## Arabidopsis thaliana At4g28440 Uncharacterized protein At4g28440

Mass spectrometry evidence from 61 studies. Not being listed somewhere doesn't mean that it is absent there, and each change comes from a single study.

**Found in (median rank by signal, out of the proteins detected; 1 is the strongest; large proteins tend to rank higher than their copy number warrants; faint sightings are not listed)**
cultured cells; no. 580 of 3500 (3 studies, 530 to 2200)
rosette; no. 750 of 3800 (3 studies, 510 to 2600)
seed; no. 900 of 4600 (2 studies, 560 to 1200)
embryo; no. 610 of 1900 (1 study)
mature pollen; no. 970 of 3700 (1 study)
seedling; no. 990 of 3800 (20 studies, middle half 820 to 1300)
root; no. 1200 of 4800 (7 studies, 340 to 2500)
whole plant; no. 1200 of 4600 (5 studies, 920 to 2000)
cell suspension culture; no. 1200 of 4800 (1 study)
seedling (Arabidopsis thaliana with Actinacidiphila cocklensis); no. 880 of 2400 (1 study)
shoot; no. 1200 of 4400 (5 studies, 310 to 1600)
leaf; no. 940 of 2700 (12 studies, middle half 750 to 1000)
seedling (Arabidopsis thaliana with Actinacidiphila bryophytorum); no. 890 of 2400 (1 study)
dry seed; no. 1300 of 2800 (1 study)

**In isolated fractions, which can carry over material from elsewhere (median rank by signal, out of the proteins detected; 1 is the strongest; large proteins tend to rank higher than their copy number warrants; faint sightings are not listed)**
chloroplasts; no. 480 of 3700 (1 study)
cell suspension culture, soluble fraction; no. 730 of 6000 (1 study)
leaf, thylakoid membranes; no. 530 of 2000 (1 study)
seed, monosomes; no. 960 of 6300 (1 study)
seed, polysomes; no. 1300 of 5300 (1 study)

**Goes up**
seeds of Arabidopsis thaliana Col-0; 48 h vs 26 h after imbibition: 1.8x (n=3)
seeds of Arabidopsis thaliana accession Cvi-0 vs seeds of Arabidopsis thaliana accession Col-0; Cvi-0 vs Col-0, imbibed seeds, polysomal fraction: 1.9x (n=3)

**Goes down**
leaves of hydroponically grown Arabidopsis thaliana Col-0 wild-type plants; cold (5 °C, 7 days) at low light vs 20 °C at standard light, both with dexamethasone: 4.2x
leaves of 4-week-old Arabidopsis thaliana atg8a mutant plants complemented with pATG8:ATG8a(S); heat stress (42 °C, 2 h) vs untreated: 1.7x (n=2)

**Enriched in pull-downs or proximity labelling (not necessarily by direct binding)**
oligo(dT) RNA interactome capture pull-downs from leaves of mature Arabidopsis thaliana Col-0 plants; UV crosslinked vs non-crosslinked oligo(dT) capture: 64x (n=4)